**Mus musculus Coq5 2-methoxy-6-polyprenyl-1,4-benzoquinol methylase, mitochondrial**

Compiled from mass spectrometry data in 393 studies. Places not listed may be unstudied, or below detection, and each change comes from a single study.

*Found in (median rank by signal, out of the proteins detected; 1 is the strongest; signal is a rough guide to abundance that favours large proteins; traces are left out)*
heart infarct border zone	rank 440 of 2900 (1 study)
diaphragm	rank 740 of 6100 (1 study)
left ventricle	rank 660 of 4700 (6 studies, 410 to 1300)
right ventricle	rank 680 of 4800 (4 studies, 580 to 1100)
left atrium	rank 770 of 5300 (2 studies, 650 to 900)
heart	rank 680 of 3400 (36 studies, middle half 580 to 830)
brown adipose tissue	rank 800 of 4300 (11 studies, middle half 560 to 890)
right atrium	rank 900 of 5500 (2 studies, 700 to 1100)
triceps brachii muscle	rank 550 of 2000 (1 study)
tibialis anterior muscle	rank 540 of 2000 (3 studies, 450 to 820)
cardiomyocytes	rank 540 of 1800 (3 studies, 430 to 550)
heart left ventricle	rank 690 of 2500 (8 studies, middle half 510 to 910)
skeletal muscle fibers	rank 580 of 1700 (2 studies, 380 to 760)
soleus muscle	rank 950 of 4200 (7 studies, 410 to 1600)
aortic root	rank 750 of 2400 (1 study)
muscle-tendon junction	rank 900 of 3400 (1 study)
gastrocnemius muscle	rank 920 of 3400 (5 studies, 790 to 1500)
extensor digitorum longus muscle	rank 1000 of 3400 (2 studies, 860 to 1200)
kidney tubules	rank 1400 of 6100 (2 studies, 1400 to 1500)
skeletal muscle	rank 1100 of 3300 (15 studies, middle half 990 to 1200)
quadriceps muscle	rank 1100 of 3100 (3 studies, 860 to 1400)
colon epithelial cells	rank 1500 of 5800 (4 studies, 1000 to 1700)
adipose tissue	rank 1600 of 6500 (1 study)
C2C12 myotubes	rank 1500 of 5300 (2 studies, 1300 to 1800)
Neuro-2a cells	rank 1800 of 7200 (2 studies, 1700 to 1900)
hepatocytes	rank 1800 of 7100 (2 studies, 1600 to 2000)
tendon	rank 1200 of 3000 (2 studies, 840 to 1600)
kidney	rank 1600 of 5100 (25 studies, middle half 1400 to 2200)
gastric epithelial cells	rank 1500 of 4400 (1 study)
proximal colon	rank 1800 of 5900 (1 study)
distal colon	rank 1900 of 6000 (1 study)
intestinal epithelial cells	rank 2200 of 7300 (1 study)
dorsal root ganglion	rank 2300 of 7900 (3 studies, 1900 to 3000)
muscle	rank 1600 of 3500 (2 studies, 1400 to 1800)
colon epithelium (Mus musculus with Citrobacter rodentium)	rank 2200 of 6300 (1 study)
liver-recruited macrophages	rank 1900 of 4600 (1 study)
flexor digitorum brevis muscle	rank 1200 of 1700 (1 study)
Y1 cells	rank 1700 of 3400 (1 study)
ileum	rank 2300 of 6100 (1 study)
aorta	rank 2000 of 4400 (3 studies, 700 to 3000)
colon (Mus musculus with Citrobacter rodentium)	rank 2200 of 4700 (1 study)
liver	rank 2300 of 5200 (66 studies, middle half 1900 to 2800)
reprogrammed hepatocytes	rank 2000 of 3800 (1 study)
stomach	rank 2900 of 7700 (3 studies, 2600 to 4700)
cortex	rank 2700 of 6700 (1 study)
rectus femoris muscle	rank 1700 of 2700 (1 study)
large intestine	rank 2900 of 7300 (1 study)
gonadal adipose tissue	rank 2700 of 6400 (1 study)
osteoclasts	rank 2000 of 3400 (1 study)
frontal cortex	rank 2200 of 4200 (1 study)
NSC-34 cells	rank 2800 of 6300 (1 study)
brain	rank 2700 of 5900 (22 studies, middle half 2400 to 3300)
hypothalamus	rank 2800 of 6300 (5 studies, 2500 to 4500)
spinal cord stem cell cultures	rank 3100 of 7700 (1 study)
dentate gyrus	rank 2500 of 4700 (1 study)
mini-oocytes	rank 2800 of 6000 (1 study)
intestinal organoids	rank 2700 of 5300 (2 studies, 2600 to 2700)
small cell lung cancer cells	rank 2800 of 5700 (1 study)
glomerulus	rank 2400 of 4200 (1 study)
spermatocytes	rank 3100 of 7000 (1 study)
immortalized macrophages	rank 2600 of 4900 (1 study)
hippocampus	rank 2700 of 5200 (23 studies, middle half 2400 to 3200)
hematopoietic progenitor cells	rank 3000 of 6600 (1 study)
cultured hippocampal neurons	rank 2500 of 4400 (1 study)
thalamus	rank 3500 of 8800 (1 study)
subcutaneous adipose tissue	rank 3000 of 6200 (2 studies, 2400 to 3600)
cancer-associated fibroblasts	rank 2800 of 5500 (1 study)
primary hepatocytes	rank 2700 of 4900 (2 studies, 2500 to 2800)
activated B cells	rank 3400 of 7800 (2 studies, 3000 to 3900)
pancreas	rank 3400 of 7400 (2 studies, 3200 to 3600)
thoracic aorta	rank 3500 of 7900 (1 study)
subcutaneous white adipose tissue	rank 3400 of 7100 (2 studies, 2900 to 3800)
visceral adipose tissue	rank 3200 of 6400 (2 studies, 2300 to 4000)
pancreatic islets	rank 3700 of 8400 (3 studies, 3600 to 5000)
small intestine	rank 3100 of 6000 (2 studies, 2200 to 4000)
Ba/F3 cells	rank 2800 of 4900 (1 study)
N9 microglia	rank 3200 of 6300 (1 study)
immortalized bone marrow-derived macrophages	rank 3100 of 5700 (2 studies, 1800 to 4300)
activated splenocytes	rank 2900 of 5000 (1 study)
bone marrow inflammatory monocytes	rank 3300 of 6700 (1 study)
BV-2 cells	rank 3500 of 7100 (2 studies, 3300 to 3600)
hepatoma cells	rank 3800 of 8600 (1 study)
hippocampal neurons	rank 3700 of 8000 (1 study)
C2C12 cells	rank 3500 of 7200 (1 study)
small intestine epithelium	rank 2900 of 4900 (1 study)
sperm	rank 2700 of 4200 (1 study)
neuroblastoma tumor	rank 3800 of 8200 (2 studies, 2900 to 4700)
marginal zone B cells	rank 2900 of 4900 (1 study)
splenic marginal zone B cells	rank 2900 of 4900 (1 study)
IMG microglial cells	rank 3700 of 7700 (2 studies, 3000 to 4300)
peritoneal macrophages	rank 3500 of 6800 (1 study)
round spermatids	rank 3500 of 7000 (1 study)
splenic red pulp macrophages	rank 3400 of 6400 (1 study)
iKras PDAC cells	rank 3100 of 5100 (1 study)
cerebral cortex	rank 3500 of 6800 (7 studies, 2700 to 4600)
cerebellum	rank 3400 of 6000 (5 studies, 1900 to 4700)
B cells	rank 3400 of 6000 (1 study)
pancreatic epithelial cells	rank 3200 of 5400 (1 study)
LM3 cells	rank 3300 of 5800 (1 study)
astrocytes	rank 3600 of 6800 (2 studies, 2600 to 4700)
epididymal white adipose tissue	rank 3500 of 6100 (2 studies, 3200 to 3800)
striatum	rank 3300 of 5400 (4 studies, 3100 to 3600)
fibroblasts	rank 4000 of 7900 (1 study)
testis	rank 3800 of 7200 (3 studies, 480 to 4000)
macrophages	rank 3400 of 5500 (2 studies, 3000 to 3700)
intestine	rank 4000 of 7800 (2 studies, 3400 to 4600)
activated CD4+ T cells	rank 3100 of 4400 (1 study)
spermatogonia	rank 3900 of 7300 (1 study)
CD4+ T cells	rank 4000 of 7400 (3 studies, 3700 to 4500)
colon	rank 4200 of 8200 (4 studies, 2400 to 4900)
pancreatic cancer organoids	rank 3300 of 5100 (1 study)
ovary	rank 3900 of 6900 (2 studies, 3400 to 4400)
embryonic stem cells	rank 3900 of 6800 (9 studies, middle half 3400 to 4300)
midbrain	rank 3400 of 5100 (1 study)
prefrontal cortex	rank 3700 of 6300 (2 studies, 3500 to 3900)
forebrain	rank 4100 of 7600 (1 study)
retinal progenitor cells	rank 3300 of 4700 (1 study)
nucleus accumbens	rank 3500 of 5400 (1 study)
CD8+ T cells	rank 4000 of 7000 (8 studies, middle half 3700 to 4400)
late 2-cell embryo	rank 3500 of 5200 (2 studies)
MIN6 cells	rank 4400 of 8300 (1 study)
bone marrow-derived macrophages	rank 4300 of 7800 (3 studies, 4000 to 5400)
cortical astrocytes	rank 4000 of 6500 (1 study)
ML-1 cells	rank 4100 of 7000 (1 study)
blood progenitor cells	rank 4500 of 8300 (1 study)
embryonic fibroblasts	rank 4100 of 6800 (5 studies, 2600 to 5800)
cardiac outflow tract	rank 3900 of 6200 (1 study)
Hepa 1-6 cells	rank 4400 of 7800 (1 study)
cultured microglia	rank 4200 of 7000 (1 study)
B16-F10 cells	rank 4300 of 7400 (1 study)
spinal cord macrophages	rank 4700 of 8400 (1 study)
spleen B cells	rank 3900 of 5900 (2 studies, 3700 to 4200)
sciatic nerve	rank 4200 of 6700 (2 studies, 4000 to 4500)
Th2 cells	rank 4400 of 7200 (2 studies, 3900 to 4900)
bEnd.3 cells	rank 3900 of 5600 (1 study)
posterior presomitic mesoderm	rank 4600 of 7800 (1 study)
cytotoxic T cells	rank 4300 of 6700 (2 studies, 4200 to 4400)
microglia	rank 4600 of 7400 (3 studies, 3700 to 5800)
spleen	rank 5000 of 8500 (4 studies, 4000 to 5500)
lung	rank 4600 of 7100 (4 studies, 2900 to 6000)
anterior presomitic mesoderm	rank 4900 of 7800 (1 study)
glomeruli	rank 5700 of 9700 (1 study)
somites	rank 5100 of 7800 (1 study)
gonadal white adipocytes	rank 5000 of 7600 (1 study)
lymph node T cells	rank 4800 of 7000 (1 study)
kidney glomerulus	rank 6000 of 8800 (1 study)
primary neurons	rank 6300 of 9200 (1 study)

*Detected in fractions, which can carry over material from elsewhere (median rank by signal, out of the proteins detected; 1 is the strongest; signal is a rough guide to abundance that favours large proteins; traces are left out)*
skeletal muscle, mitochondria	rank 180 of 1000 (1 study)
heart, mitochondria	rank 210 of 1300 (7 studies, 180 to 420)
brown adipose tissue, mitochondria	rank 300 of 1300 (4 studies, 250 to 540)
heart left ventricle, soluble fraction	rank 560 of 3800 (1 study)
heart, membranes	rank 560 of 3800 (2 studies, 460 to 660)
kidney, mitochondria	rank 380 of 1600 (1 study)
heart, decellularized extracellular matrix	rank 530 of 2600 (1 study)
brown adipocytes, mitochondria	rank 840 of 3200 (1 study)
skeletal muscle, soluble fraction	rank 840 of 3100 (1 study)
gastrocnemius muscle, soluble fraction	rank 1000 of 4300 (1 study)
bone marrow, membranes	rank 1500 of 8900 (1 study)
brain, mitochondria	rank 920 of 3100 (1 study)
kidney, nuclear extract	rank 1800 of 7200 (1 study)
liver, cytoplasm	rank 1800 of 6600 (1 study)

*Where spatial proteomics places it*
mitochondrion	kidney, liver, tibialis anterior muscle, E14TG2a cells

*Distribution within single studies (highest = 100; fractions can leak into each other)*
heart mitochondria 100, brown adipose tissue mitochondria 50, kidney mitochondria 38, liver mitochondria 22
right ventricle 100, left ventricle 98, left atrium 60, right atrium 47
kidney 100, spleen 2, lung 1, thymus 1
BV-2 cells 100, cultured microglia 26, microglia 21
kidney 100, liver 71, brain 45
heart 100, skeletal muscle 42, kidney 31, small intestine 23, down to lung 7
dorsal root ganglion 100, dorsal spinal cord 75, sciatic nerve 29, paw skin 19
fractions of 4T1 cells: blebbisomes 100, motile vesicles 48, 2800 g pellet 36, large extracellular vesicles 14

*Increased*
splenic CD23+ B cells from mice, purified and stimulated in vitro | TLR9 ligand added vs none, in Rock1 knockout B cells stimulated with anti-IgM and anti-CD40 | 1.3× (n=4)
B cells purified from lymph nodes of adult C57BL/6 mice | anti-IgM + anti-CD40 (40 h) vs naive | 1.7× (n=3)
B cells purified from lymph nodes of adult C57BL/6 mice | anti-IgM + anti-CD40 + IL-4 (40 h) vs naive | 1.6× (n=3)
B cells purified from lymph nodes of adult C57BL/6 mice | anti-IgM + IL-4 (40 h) vs naive | 1.5× (n=3)
brain of C57BL/6J mice | 4 weeks vs 1 week of age | 2.5× (n=9)
primary CD4+ T cells from mice transduced with an empty vector | CD3/CD28 activation for 24 h vs non-stimulated, empty vector | 1.5× (n=4)
primary CD4+ T cells from mice transduced with an empty vector | CD3/CD28 activation for 48 h vs non-stimulated, empty vector | 1.7× (n=4)
mouse embryonic fibroblasts and early iPSC colonies during reprogramming with Yamanaka factors | CYLD-deficient vs wild-type, day 4 of reprogramming | 1.5× (n=3)
mouse embryonic fibroblasts and early iPSC colonies during reprogramming with Yamanaka factors | day 3 vs day 0 of reprogramming, CYLD-deficient | 1.5× (n=3)
immortalized mouse embryonic fibroblasts | Clpp knockout plus Lonp1 knockdown vs control | quantified only in CLPP KO + LONP1 KD (n=3)
immortalized mouse embryonic fibroblasts | Lonp1 siRNA knockdown vs non-targeting siRNA, both in Clpp knockout cells | quantified only in CLPP KO + LONP1 KD (n=3)
mini-gut organoids grown from mouse Lgr5+ intestinal stem cells in Matrigel | differentiated enterocyte-like state (Wnt inhibition with IWP-2) vs crypt-like state (Wnt stimulation with CHIR99021) | 1.6× (n=3)
mini-gut organoids grown in Matrigel from mouse Lgr5+ intestinal stem cells | differentiated (Wnt inhibition, IWP-2) vs crypt-like (Wnt stimulation, CHIR99021) | 1.6× (n=3)
kidney of C57BL/6J mice | 4 weeks vs 1 week of age | 2.5× (n=10)
liver of C57BL/6J mice | 4 weeks vs 1 week of age | 1.7× (n=10)
liver of mice | liver-specific Lonp1 knockout vs wild type | 3× (n=3)
cytoplasmic fraction of livers from 3-month-old C57BL/6 mice | hepatocyte-specific Atg7 knockout vs control | 1.6×
oocyte-like cells (mini-oocytes) induced in culture from mouse embryonic stem cells vs fully grown oocytes collected from ovaries of mice | 4F mini-oocytes (day 21) vs in vivo fully grown oocytes | 2.2× (n=3)
primary hepatocytes isolated from liver of adult male C57BL/6NTac mice and 2D-cultured vs liver of adult male C57BL/6NTac mice | 24 h 2D culture of primary hepatocytes vs whole liver | 2× (n=8)
sorted male germ cells from mouse testis | zygotene vs leptotene spermatocytes | 2.3× (n=3)
subcutaneous white adipose tissue of male C57BL/6J mice | cold (5 °C) vs thermoneutral (30 °C), 3 weeks | 2.2× (n=5)

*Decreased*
crude mitochondrial fraction from brown adipose tissue of adult mice | cold (6 °C) for 24 h vs thermoneutrality (30 °C) | 1.6× (n=3)
crude mitochondrial fraction from brown adipose tissue of adult mice | cold (6 °C) for 3 days vs thermoneutrality (30 °C) | 1.6× (n=3)
crude mitochondrial fraction from brown adipose tissue of adult mice | cold (6 °C) for 7 days vs thermoneutrality (30 °C) | 1.8× (n=3)
interscapular brown adipose tissue of mice | high-fat diet vs normal chow diet | 1.5× (n=4)
C2C12 mouse myotubes | T-cadherin siRNA vs control siRNA | 1.7× (n=4)
C2C12 mouse myotubes | sorafenib vs DMSO | 3.2× (n=3)
EpCAM+ colonic epithelial cells sorted from distal colon of C57BL/6 mice | wild-type C. rodentium-attached cells (6 dpi) vs uninfected | 1.3× (n=3)
in vitro activated cytotoxic T lymphocytes from mouse, maintained in IL-2 | Usp30 knockout vs wild type, IL-2 maintained | 7× (n=4)
in vitro activated cytotoxic T lymphocytes from mouse, maintained in IL-2 | Usp30 knockout vs wild type, both restimulated with anti-CD3 for 4.5 h | 4× (n=4)
in vitro activated cytotoxic T lymphocytes from mouse, maintained in IL-2 | Usp30 knockout vs wild type, both restimulated with anti-CD3 for 4.5 h plus cycloheximide | 4.1× (n=4)
ultrapure mitochondria isolated from hearts of 17-week-old mice | Ssbp1 knockout vs control | 1.4× (n=5)
heart tissue of mice | heterozygous Chchd10 mutant knock-in vs wild type | 2.2× (n=4)
heart of young mice | cardiac-specific Cox10 knockout vs wild type | 1.5× (n=5)
Percoll-purified mitochondria from hearts of mice | Tfam knockout vs control | 1.8× (n=2)
Percoll-purified mitochondria from hearts of mice | Mterf4 knockout vs control | 2× (n=4)
Percoll-purified mitochondria from hearts of mice | Lrpprc knockout vs control | 3.8× (n=3)
Percoll-purified mitochondria from hearts of mice | Lrpprc knockout vs control at 7 weeks of age | 2× (n=4)
hearts of mice | AAV wild-type Rbm20 vs PBS, in wild-type mice | 1.5× (n=4)
hearts of mice | Rbm20-R636Q homozygous (DCM) vs wild type, both given PBS | 1.4× (n=4)
NP-40 soluble fraction of left ventricles of 14-17 week old mice | Rbm20 P635L knock-in vs wild type | 1.4× (n=6)
NP-40 soluble fraction of left ventricles of 14-17 week old mice | Rbm20 R636Q knock-in vs wild type | 1.5× (n=6)
immortalized mouse macrophages (wild type) | LPS (6 h) vs untreated | 1.6× (n=3)
intestinal epithelial cells isolated from the colon of mice | wild-type Citrobacter rodentium infection vs uninfected | 1.3× (n=2)
mouse kidney medullary (KM) cells | ethanol vs untreated, in Bbs4 knockout cells | quantified only in Bbs4 KO untreated (n=3)
liver of mice | advanced NASH (fibrotic) vs normal | 1.9× (n=8)
liver of adult male CD2F1 mice | C26 tumour-bearing cachexia vs PBS control, both vehicle-treated | 1.8× (n=4)
mouse macrophages in culture | Neisseria OMVs (50 µg/mL, 24 h) vs PBS | 1.6× (n=3)
mouse MIN6 pancreatic beta-cells | Tmed6 knockdown vs control | 1.5× (n=4)
mouse RAW264.7 macrophage cell line | IFN-γ and LPS (24 h) vs untreated | 2.3× (n=3, technical repeats)
right ventricle of mice | Pkp2 conditional knockout vs control | 1.6× (n=5)
right ventricle of adult mice | high-fat diet, L-NAME and chronic hypoxia vs standard chow diet | 1.8× (n=4)
sorted male germ cells from mouse testis | round spermatids vs late diplotene spermatocytes | 1.5× (n=3)

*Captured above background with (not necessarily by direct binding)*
TRAP eluates from hearts of RiboTag mice | HA ribosome pull-down vs control without HA, sham surgery | 2.6× (n=4)

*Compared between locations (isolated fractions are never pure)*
extracellular vesicles from mouse 4T1 breast cancer cells | MoVes vs small EVs | quantified only in MoVes (n=3)
extracellular vesicles from mouse 4T1 breast cancer cells | MoVes vs large EVs | 3.1× higher (n=3)
Mus musculus mitochondria | heart vs brown adipose tissue | 2.1× higher (n=5)
Mus musculus mitochondria | heart vs skeletal muscle mitochondria, fed | 1.8× lower (n=5)
Mus musculus mitochondria | kidney vs liver | 1.7× higher (n=5)
Mus musculus | kidney vs brain | 2.2× higher (n=2)
Mus musculus nuclear extract | kidney vs liver, ZT4 | 1.6× higher (n=3)
Mus musculus nuclear extract | kidney vs liver, ZT7 | 1.6× higher (n=3)
heart tissue of mice | left atrium vs left ventricle | 1.6× lower (n=3)
Mus musculus mitochondria | liver vs heart | 4.6× lower (n=5)
Mus musculus | liver vs brain | 1.6× higher (n=2)
Mus musculus | lung vs kidney | 82× lower (n=3)
Mus musculus nuclear extract | lung vs liver, ZT7 | 3.4× lower (n=3)
Mus musculus nuclear extract | lung vs liver, ZT10 | 4.2× lower (n=3)
heart tissue of mice | right atrium vs right ventricle | 2× lower (n=3)
soleus muscle of mice, dissected into parts | tendon vs muscle-tendon junction | 2.1× lower (n=4)